## Bacillus subtilis glnR (HTH-type transcriptional regulator GlnR)

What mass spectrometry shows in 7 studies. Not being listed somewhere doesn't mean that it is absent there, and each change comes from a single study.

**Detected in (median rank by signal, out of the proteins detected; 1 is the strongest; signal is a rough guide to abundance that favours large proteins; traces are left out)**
- pellicle biofilm | rank 1100 of 2500 (1 study)
- cultured cells | rank 940 of 1700 (5 studies, 690 to 1100)

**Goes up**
- 75 g/L surfactin (10 min) vs untreated, in Bacillus subtilis strain 168 (KM0) cells grown in mineral salt medium: 1.8-fold (n=3)

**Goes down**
- 32 h vs 8 h of biofilm growth, in pellicle biofilm of Bacillus subtilis NCIB 3610: 1.6-fold (n=3)